**GNPNAT1 – Glucosamine 6-phosphate N-acetyltransferase, Macaca mulatta [F7BLF8]**

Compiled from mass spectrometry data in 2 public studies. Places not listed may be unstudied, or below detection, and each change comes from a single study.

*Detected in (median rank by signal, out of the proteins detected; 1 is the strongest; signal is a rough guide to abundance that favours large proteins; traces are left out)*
- seminal plasma [no. 1000 of 1600 (1 study)]
- pancreas [no. 2000 of 5300 (1 study)]
- stomach [no. 2300 of 6600 (1 study)]
- liver [no. 2100 of 4900 (1 study)]
- duodenum [no. 2900 of 5900 (1 study)]
- cecum [no. 3200 of 6500 (1 study)]
- pituitary gland [no. 3600 of 7200 (1 study)]
- ileocecum [no. 3600 of 5300 (1 study)]
- kidney [no. 3900 of 5900 (1 study)]